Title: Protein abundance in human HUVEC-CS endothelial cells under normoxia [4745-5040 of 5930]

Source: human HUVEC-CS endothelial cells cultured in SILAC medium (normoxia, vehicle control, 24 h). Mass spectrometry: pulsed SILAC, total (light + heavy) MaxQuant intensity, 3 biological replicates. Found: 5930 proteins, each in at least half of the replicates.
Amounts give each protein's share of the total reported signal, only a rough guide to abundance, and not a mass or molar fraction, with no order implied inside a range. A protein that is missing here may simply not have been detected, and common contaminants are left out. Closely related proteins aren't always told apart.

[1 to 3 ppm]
ABCB8 Mitochondrial potassium channel ATP-binding subunit [Q9NUT2]
ADO 2-aminoethanethiol dioxygenase [Q96SZ5]
AFAP1 Actin filament-associated protein 1 [Q8N556]
AGO1 Protein argonaute-1 [Q9UL18]
AHCYL2 Adenosylhomocysteinase 3 [Q96HN2]
ALG2 Alpha-1,3/1,6-mannosyltransferase ALG2 [Q9H553]
ALKBH6 Probable RNA/DNA demethylase ALKBH6 [Q3KRA9]
AMDHD2 N-acetylglucosamine-6-phosphate deacetylase [Q9Y303]
ANK2 Ankyrin-2 [Q01484]
ARHGAP5 Rho GTPase-activating protein 5 [Q13017]
ARHGAP8 Rho GTPase-activating protein 8 [P85298]
ARHGEF35 Rho guanine nucleotide exchange factor 35 [A5YM69]
ARMC8 Armadillo repeat-containing protein 8 [Q8IUR7]
ARMC9 LisH domain-containing protein ARMC9 [Q7Z3E5]
ASNSD1 Asparagine synthetase domain-containing protein 1 [Q9NWL6]
ATF7IP Activating transcription factor 7-interacting protein 1 [Q6VMQ6]
ATN1 Atrophin-1 [P54259]
ATP11C Phospholipid-transporting ATPase IG [Q8NB49]
ATR Serine/threonine-protein kinase ATR [Q13535]
ATRN Attractin [O75882]
AVL9 Late secretory pathway protein AVL9 homolog [Q8NBF6]
B3GAT3 Galactosylgalactosylxylosylprotein 3-beta-glucuronosyltransferase 3 [O94766]
B4GALT1 Beta-1,4-galactosyltransferase 1 [P15291]
BABAM2 BRISC and BRCA1-A complex member 2 [Q9NXR7]
BAG4 BAG family molecular chaperone regulator 4 [O95429]
BAP1 Ubiquitin carboxyl-terminal hydrolase BAP1 [Q92560]
BCAP29 B-cell receptor-associated protein 29 [Q9UHQ4]
BCR Breakpoint cluster region protein [P11274]
BMP2K BMP-2-inducible protein kinase [Q9NSY1]
BNIP1 Vesicle transport protein SEC20 [Q12981]
BRAP BRCA1-associated protein [Q7Z569]
BTG3 Protein BTG3 [Q14201]
BUD13 BUD13 homolog [Q9BRD0]
C16orf87 UPF0547 protein C16orf87 [Q6PH81]
C1orf198 Uncharacterized protein C1orf198 [Q9H425]
C3orf38 Uncharacterized protein C3orf38 [Q5JPI3]
C5orf24 UPF0461 protein C5orf24 [Q7Z6I8]
CARD10 Caspase recruitment domain-containing protein 10 [Q9BWT7]
CASKIN2 Caskin-2 [Q8WXE0]
CASP7 Caspase-7 [P55210]
CCDC82 Coiled-coil domain-containing protein 82 [Q8N4S0]
CCDC90B Coiled-coil domain-containing protein 90B, mitochondrial [Q9GZT6]
CCDC9B Coiled-coil domain-containing protein 9B [Q6ZUT6]
CD276 CD276 antigen [Q5ZPR3]
CD320 CD320 antigen [Q9NPF0]
CDC7 Cell division cycle 7-related protein kinase [O00311]
CENPS Centromere protein S [Q8N2Z9]
CENPX Centromere protein X [A8MT69]
CEP350 Centrosome-associated protein 350 [Q5VT06]
CEP78 Centrosomal protein of 78 kDa [Q5JTW2]
CEP97 Centrosomal protein of 97 kDa [Q8IW35]
CHD2 Chromodomain-helicase-DNA-binding protein 2 [O14647]
CHMP6 Charged multivesicular body protein 6 [Q96FZ7]
CHN1 N-chimaerin [P15882]
CIAO3 Cytosolic iron-sulfur assembly component 3 [Q9H6Q4]
CIZ1 Cip1-interacting zinc finger protein [Q9ULV3]
CLASRP CLK4-associating serine/arginine rich protein [Q8N2M8]
CLIC5 Chloride intracellular channel protein 5 [Q9NZA1]
CLK3 Dual specificity protein kinase CLK3 [P49761]
CLP1 Polyribonucleotide 5'-hydroxyl-kinase Clp1 [Q92989]
COG5 Conserved oligomeric Golgi complex subunit 5 [Q9UP83]
COMMD7 COMM domain-containing protein 7 [Q86VX2]
CTDSPL2 CTD small phosphatase-like protein 2 [Q05D32]
CTPS2 CTP synthase 2 [Q9NRF8]
CYTH2 Cytohesin-2 [Q99418]
DAPK3 Death-associated protein kinase 3 [O43293]
DCUN1D3 DCN1-like protein 3 [Q8IWE4]
DDA1 DET1- and DDB1-associated protein 1 [Q9BW61]
DGKZ Diacylglycerol kinase zeta [Q13574]
DHPS Deoxyhypusine synthase [P49366]
DIP2A Disco-interacting protein 2 homolog A [Q14689]
DIPK2A Divergent protein kinase domain 2A [Q8NDZ4]
DKK3 Dickkopf-related protein 3 [Q9UBP4]
DNAJB2 DnaJ homolog subfamily B member 2 [P25686]
DNLZ DNL-type zinc finger protein [Q5SXM8]
DOLPP1 Dolichyldiphosphatase 1 [Q86YN1]
DSCC1 Sister chromatid cohesion protein DCC1 [Q9BVC3]
DTWD2 tRNA-uridine aminocarboxypropyltransferase 2 [Q8NBA8]
EEF2K Eukaryotic elongation factor 2 kinase [O00418]
ENPP4 Bis(5'-adenosyl)-triphosphatase ENPP4 [Q9Y6X5]
ERF ETS domain-containing transcription factor ERF [P50548]
ETV3 ETS translocation variant 3 [P41162]
EXD2 Exonuclease 3'-5' domain-containing protein 2 [Q9NVH0]
EXOG Nuclease EXOG, mitochondrial [Q9Y2C4]
EXT2 Exostosin-2 [Q93063]
FAM83B Protein FAM83B [Q5T0W9]
FANCG Fanconi anemia group G protein [O15287]
FBXO6 F-box only protein 6 [Q9NRD1]
FHL3 Four and a half LIM domains protein 3 [Q13643]
FN1 Fibronectin [P02751]
FOCAD Focadhesin [Q5VW36]
FOSL1 Fos-related antigen 1 [P15407]
FRMD4A FERM domain-containing protein 4A [Q9P2Q2]
GABARAP Gamma-aminobutyric acid receptor-associated protein [O95166]
GAN Gigaxonin [Q9H2C0]
GFER FAD-linked sulfhydryl oxidase ALR [P55789]
GGPS1 Geranylgeranyl pyrophosphate synthase [O95749]
GJA1 Gap junction alpha-1 protein [P17302]
GK/GK3 Glycerol kinase [P32189]
GLT8D1 Glycosyltransferase 8 domain-containing protein 1 [Q68CQ7]
GNAQ Guanine nucleotide-binding protein G(q) subunit alpha [P50148]
GOLGA5 Golgin subfamily A member 5 [Q8TBA6]
GTF2H3 General transcription factor IIH subunit 3 [Q13889]
GTF2H5 General transcription factor IIH subunit 5 [Q6ZYL4]
GXYLT1 Glucoside xylosyltransferase 1 [Q4G148]
HEATR6 HEAT repeat-containing protein 6 [Q6AI08]
HIRIP3 HIRA-interacting protein 3 [Q9BW71]
HMGCR 3-hydroxy-3-methylglutaryl-coenzyme A reductase [P04035]
HPS5 BLOC-2 complex member HPS5 [Q9UPZ3]
HPS6 BLOC-2 complex member HPS6 [Q86YV9]
HSD17B7 3-keto-steroid reductase/17-beta-hydroxysteroid dehydrogenase 7 [P56937]
IER3IP1 Immediate early response 3-interacting protein 1 [Q9Y5U9]
IFT74 Intraflagellar transport protein 74 homolog [Q96LB3]
IGSF3 Immunoglobulin superfamily member 3 [O75054]
INTS11 Integrator complex subunit 11 [Q5TA45]
INTS12 Integrator complex subunit 12 [Q96CB8]
INTS2 Integrator complex subunit 2 [Q9H0H0]
INTS5 Integrator complex subunit 5 [Q6P9B9]
ISG20L2 Interferon-stimulated 20 kDa exonuclease-like 2 [Q9H9L3]
ITSN1 Intersectin-1 [Q15811]
K7EQZ3 Kunitz-type protease inhibitor 2
KBTBD4 Kelch repeat and BTB domain-containing protein 4 [Q9NVX7]
KDM1B Lysine-specific histone demethylase 2 [Q8NB78]
KMT2D Histone-lysine N-methyltransferase 2D [O14686]
LAMTOR4 Ragulator complex protein LAMTOR4 [Q0VGL1]
LCMT1 Leucine carboxyl methyltransferase 1 [Q9UIC8]
LIN37 Protein lin-37 homolog [Q96GY3]
LMBRD2 G-protein coupled receptor-associated protein LMBRD2 [Q68DH5]
LPCAT3 Lysophospholipid acyltransferase 5 [Q6P1A2]
LRCH1 Leucine-rich repeat and calponin homology domain-containing protein 1 [Q9Y2L9]
M0QYT0 RRM domain-containing protein
MAOA Amine oxidase [flavin-containing] A [P21397]
MBP Myelin basic protein [P02686]
MCFD2 Multiple coagulation factor deficiency protein 2 [Q8NI22]
ME3 NADP-dependent malic enzyme, mitochondrial [Q16798]
MEAF6 Chromatin modification-related protein MEAF6 [Q9HAF1]
MECR Enoyl-[acyl-carrier-protein] reductase, mitochondrial [Q9BV79]
MEF2D Myocyte-specific enhancer factor 2D [Q14814]
METTL26 Methyltransferase-like 26 [Q96S19]
MGST1 Microsomal glutathione S-transferase 1 [P10620]
MICU2 Calcium uptake protein 2, mitochondrial [Q8IYU8]
MMAB Corrinoid adenosyltransferase MMAB [Q96EY8]
MON1B Vacuolar fusion protein MON1 homolog B [Q7L1V2]
MPP1 55 kDa erythrocyte membrane protein [Q00013]
MPV17L2 Mpv17-like protein 2 [Q567V2]
MRPS10 Small ribosomal subunit protein uS10m [P82664]
MT1X/MT1G Metallothionein-1X [P80297]
MT2A Metallothionein-2 [P02795]
MTA3 Metastasis-associated protein MTA3 [Q9BTC8]
MTERF3 Transcription termination factor 3, mitochondrial [Q96E29]
MTFR1 Mitochondrial fission regulator 1 [Q15390]
MTHFSD Methenyltetrahydrofolate synthase domain-containing protein [Q2M296]
MTO1 5-taurinomethyluridine-[tRNA] synthase subunit MTO1, mitochondrial [Q9Y2Z2]
NAB1 NGFI-A-binding protein 1 [Q13506]
NABP1 SOSS complex subunit B2 [Q96AH0]
NBAS NBAS subunit of NRZ tethering complex [A2RRP1]
NFIB Nuclear factor 1 B-type [O00712]
NFKBIE NF-kappa-B inhibitor epsilon [O00221]
NME4 Nucleoside diphosphate kinase, mitochondrial [O00746]
NRF1 Nuclear respiratory factor 1 [Q16656]
NSD3 Histone-lysine N-methyltransferase NSD3 [Q9BZ95]
NSMCE3 Non-structural maintenance of chromosomes element 3 homolog [Q96MG7]
NUDCD3 NudC domain-containing protein 3 [Q8IVD9]
NUDT4 Diphosphoinositol polyphosphate phosphohydrolase 2 [Q9NZJ9]
ODF2 Outer dense fiber protein 2 [Q5BJF6]
OGFOD3 2-oxoglutarate and iron-dependent oxygenase domain-containing protein 3 [Q6PK18]
OIP5 Protein Mis18-beta [O43482]
OSBPL1A Oxysterol-binding protein-related protein 1 [Q9BXW6]
OTUD5 OTU domain-containing protein 5 [Q96G74]
OXSM 3-oxoacyl-[acyl-carrier-protein] synthase, mitochondrial [Q9NWU1]
PAAF1 Proteasomal ATPase-associated factor 1 [Q9BRP4]
PATJ InaD-like protein [Q8NI35]
PBXIP1 Pre-B-cell leukemia transcription factor-interacting protein 1 [Q96AQ6]
PEX16 Peroxisomal membrane protein PEX16 [Q9Y5Y5]
PHF23 PHD finger protein 23 [Q9BUL5]
PHRF1 PHD and RING finger domain-containing protein 1 [Q9P1Y6]
PI4KB Phosphatidylinositol 4-kinase beta [Q9UBF8]
PIAS1 E3 SUMO-protein ligase PIAS1 [O75925]
PIK3R1 Phosphatidylinositol 3-kinase regulatory subunit alpha [P27986]
PIP4K2B Phosphatidylinositol 5-phosphate 4-kinase type-2 beta [P78356]
PIP4P1 Type 1 phosphatidylinositol 4,5-bisphosphate 4-phosphatase [Q86T03]
PIP4P2 Type 2 phosphatidylinositol 4,5-bisphosphate 4-phosphatase [Q8N4L2]
PJA2 E3 ubiquitin-protein ligase Praja-2 [O43164]
PKLR Pyruvate kinase PKLR [P30613]
PKMYT1 Membrane-associated tyrosine- and threonine-specific cdc2-inhibitory kinase [Q99640]
PKN3 Serine/threonine-protein kinase N3 [Q6P5Z2]
PLPP1 Phospholipid phosphatase 1 [O14494]
PLXNA1 Plexin-A1 [Q9UIW2]
POLE4 DNA polymerase epsilon subunit 4 [Q9NR33]
POLR3B DNA-directed RNA polymerase III subunit RPC2 [Q9NW08]
POMK Protein O-mannose kinase [Q9H5K3]
PPIL2 RING-type E3 ubiquitin-protein ligase PPIL2 [Q13356]
PRKD1 Serine/threonine-protein kinase D1 [Q15139]
PRPF18 Pre-mRNA-splicing factor 18 [Q99633]
PRPF39 Pre-mRNA-processing factor 39 [Q86UA1]
PRUNE1 Exopolyphosphatase PRUNE1 [Q86TP1]
PSMC3IP Homologous-pairing protein 2 homolog [Q9P2W1]
PTK2B Protein-tyrosine kinase 2-beta [Q14289]
Q9UF83 Uncharacterized protein DKFZp434B061
R3HDM1 R3H domain-containing protein 1 [Q15032]
RAB11FIP5 Rab11 family-interacting protein 5 [Q9BXF6]
RAB19 Ras-related protein Rab-19 [A4D1S5]
RAB6B Ras-related protein Rab-6B [Q9NRW1]
RABGAP1L Rab GTPase-activating protein 1-like [Q5R372]
RABL2B/RABL2A Rab-like protein 2B [Q9UNT1]
RAD51AP1 RAD51-associated protein 1 [Q96B01]
RASSF8 Ras association domain-containing protein 8 [Q8NHQ8]
RBFA Putative ribosome-binding factor A, mitochondrial [Q8N0V3]
RBL1 Retinoblastoma-like protein 1 [P28749]
RBM6 RNA-binding protein 6 [P78332]
RCHY1 RING finger and CHY zinc finger domain-containing protein 1 [Q96PM5]
RETREG2 Reticulophagy regulator 2 [Q8NC44]
RFX1 MHC class II regulatory factor RFX1 [P22670]
RIN2 Ras and Rab interactor 2 [Q8WYP3]
RMND5A E3 ubiquitin-protein transferase RMND5A [Q9H871]
RNF149 E3 ubiquitin-protein ligase RNF149 [Q8NC42]
RPAP1 RNA polymerase II-associated protein 1 [Q9BWH6]
RPP38 Ribonuclease P protein subunit p38 [P78345]
RYBP RING1 and YY1-binding protein [Q8N488]
SAP130 Histone deacetylase complex subunit SAP130 [Q9H0E3]
SCD Stearoyl-CoA desaturase [O00767]
SCRN3 Secernin-3 [Q0VDG4]
SDAD1 Protein SDA1 homolog [Q9NVU7]
SEC22A Vesicle-trafficking protein SEC22a [Q96IW7]
SEL1L Protein sel-1 homolog 1 [Q9UBV2]
SENP6 Sentrin-specific protease 6 [Q9GZR1]
SH3RF1 E3 ubiquitin-protein ligase SH3RF1 [Q7Z6J0]
SHANK2 SH3 and multiple ankyrin repeat domains protein 2 [Q9UPX8]
SHISA2 Protein shisa-2 homolog [Q6UWI4]
SIL1 Nucleotide exchange factor SIL1 [Q9H173]
SLC19A1 Reduced folate transporter [P41440]
SLC35F2 Solute carrier family 35 member F2 [Q8IXU6]
SLC39A10 Zinc transporter ZIP10 [Q9ULF5]
SLU7 Pre-mRNA-splicing factor SLU7 [O95391]
SMAD2 Mothers against decapentaplegic homolog 2 [Q15796]
SNX24 Sorting nexin-24 [Q9Y343]
SPC25 Kinetochore protein Spc25 [Q9HBM1]
SPG7 Mitochondrial inner membrane m-AAA protease component paraplegin [Q9UQ90]
SPNS1 Protein spinster homolog 1 [Q9H2V7]
STX18 Syntaxin-18 [Q9P2W9]
STX2 Syntaxin-2 [P32856]
STX3 Syntaxin-3 [Q13277]
STXBP5 Syntaxin-binding protein 5 [Q5T5C0]
SURF1 Surfeit locus protein 1 [Q15526]
SVIP Small VCP/p97-interacting protein [Q8NHG7]
TAB2 TGF-beta-activated kinase 1 and MAP3K7-binding protein 2 [Q9NYJ8]
TACC2 Transforming acidic coiled-coil-containing protein 2 [O95359]
TAF12 Transcription initiation factor TFIID subunit 12 [Q16514]
TATDN3 Deoxyribonuclease TATDN3 [Q17R31]
TBC1D17 TBC1 domain family member 17 [Q9HA65]
TBC1D25 TBC1 domain family member 25 [Q3MII6]
TCF12 Transcription factor 12 [Q99081]
TCF19 Transcription factor 19 [Q9Y242]
TCF3 Transcription factor E2-alpha [P15923]
TDP2 Tyrosyl-DNA phosphodiesterase 2 [O95551]
TDRD7 Tudor domain-containing protein 7 [Q8NHU6]
TEPSIN AP-4 complex accessory subunit Tepsin [Q96N21]
TGFBRAP1 Transforming growth factor-beta receptor-associated protein 1 [Q8WUH2]
THEMIS Protein THEMIS [Q8N1K5]
TIMM17B Mitochondrial import inner membrane translocase subunit Tim17-B [O60830]
TNFAIP8 Tumor necrosis factor alpha-induced protein 8 [O95379]
TNFRSF12A Tumor necrosis factor receptor superfamily member 12A [Q9NP84]
TOMM5 Mitochondrial import receptor subunit TOM5 homolog [Q8N4H5]
TRAPPC2L Trafficking protein particle complex subunit 2-like protein [Q9UL33]
TRAPPC5 Trafficking protein particle complex subunit 5 [Q8IUR0]
TRIM3 Tripartite motif-containing protein 3 [O75382]
TUBGCP4 Gamma-tubulin complex component 4 [Q9UGJ1]
TUBGCP6 Gamma-tubulin complex component 6 [E7EQL8]
TWNK Twinkle mtDNA helicase [Q96RR1]
TXNDC15 Thioredoxin domain-containing protein 15 [Q96J42]
TYW3 tRNA wybutosine-synthesizing protein 3 homolog [Q6IPR3]
UBE2J2 Ubiquitin-conjugating enzyme E2 J2 [Q8N2K1]
UBR2 E3 ubiquitin-protein ligase UBR2 [Q8IWV8]
UNC13B Protein unc-13 homolog B [O14795]
USP1 Ubiquitin carboxyl-terminal hydrolase 1 [O94782]
USP28 Ubiquitin carboxyl-terminal hydrolase 28 [Q96RU2]
VAMP2 Vesicle-associated membrane protein 2 [P63027]
VPS35L VPS35 endosomal protein-sorting factor-like [Q7Z3J2]
VWA8 von Willebrand factor A domain-containing protein 8 [A3KMH1]
WARS2 Tryptophan--tRNA ligase, mitochondrial [Q9UGM6]
WDR7 WD repeat-containing protein 7 [Q9Y4E6]
WRAP73 WD repeat-containing protein WRAP73 [Q9P2S5]
WWP2 NEDD4-like E3 ubiquitin-protein ligase WWP2 [O00308]
XPA DNA repair protein complementing XP-A cells [P23025]
XYLB Xylulose kinase [O75191]
ZBTB11 Zinc finger and BTB domain-containing protein 11 [O95625]
ZBTB21 Zinc finger and BTB domain-containing protein 21 [Q9ULJ3]
ZC2HC1A Zinc finger C2HC domain-containing protein 1A [Q96GY0]
ZCCHC2 Zinc finger CCHC domain-containing protein 2 [Q9C0B9]
ZCCHC3 Zinc finger CCHC domain-containing protein 3 [Q9NUD5]
ZFAND2B AN1-type zinc finger protein 2B [Q8WV99]
ZFYVE19 Abscission/NoCut checkpoint regulator [Q96K21]
ZNF148 Zinc finger protein 148 [Q9UQR1]
ZNF346 Zinc finger protein 346 [Q9UL40]
ZNF574 Zinc finger protein 574 [Q6ZN55]
ZNF644 Zinc finger protein 644 [Q9H582]